## Serine/threonine-protein phosphatase 4 catalytic subunit (Pp4-19C) in Drosophila melanogaster

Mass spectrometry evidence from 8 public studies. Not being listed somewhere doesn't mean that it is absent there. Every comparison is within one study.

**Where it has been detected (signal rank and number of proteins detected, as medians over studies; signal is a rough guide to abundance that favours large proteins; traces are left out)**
- preblastoderm embryo extract | no. 490 of 2500 (1 study)
- embryo | no. 550 of 1600 (1 study)
- S2R+ cells | no. 1200 of 4200 (1 study)
- prepupa | no. 2400 of 6900 (1 study)
- larva | no. 2900 of 5100 (2 studies, 2700 to 3100)
- head | no. 3700 of 5800 (2 studies, 3600 to 3700)

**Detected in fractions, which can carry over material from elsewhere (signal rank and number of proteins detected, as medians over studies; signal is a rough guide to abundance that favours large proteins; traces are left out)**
- L2-4 cells, cytoplasm | no. 820 of 3300 (1 study)